== PP_2678 (Hydrolase), Pseudomonas putida [Q88JH1] ==

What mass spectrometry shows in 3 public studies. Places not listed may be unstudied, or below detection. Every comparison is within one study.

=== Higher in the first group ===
• 2 g/L isoprenol vs glucose — Pseudomonas putida KT2440 wild-type cells carrying plasmid pTE518 — quantified only in 2 g/L isoprenol (n=2)

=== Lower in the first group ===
• isoprenol vs no isoprenol — Pseudomonas putida KT2440 strain HGL0496 cultured in M9 glucose medium — 26x (n=3)
• isoprenol vs no isoprenol — Pseudomonas putida KT2440 strain HGL0500 cultured in M9 glucose medium — 51x (n=3)
• isoprenol vs no isoprenol — Pseudomonas putida KT2440 strain HGL0638 cultured in M9 glucose medium — 22x (n=3)
• isoprenol vs no isoprenol — Pseudomonas putida KT2440 strain HGL0640 cultured in M9 glucose medium — 4.5x (n=3)
• CRISPRi PP_0368+PP_0437 vs control strain — Pseudomonas putida KT2440 CRISPRi strains engineered for isoprenol production — quantified only in control (n=3)
• CRISPRi PP_0368+PP_0751+PP_0812+PP_0815 vs control strain — Pseudomonas putida KT2440 CRISPRi strains engineered for isoprenol production — quantified only in control (n=3)
• CRISPRi PP_0368+PP_0751+PP_0813 vs control strain — Pseudomonas putida KT2440 CRISPRi strains engineered for isoprenol production — quantified only in control (n=3)
• CRISPRi PP_0368+PP_0751+PP_4189 vs control strain — Pseudomonas putida KT2440 CRISPRi strains engineered for isoprenol production — quantified only in control (n=3); this study has 18 more such comparisons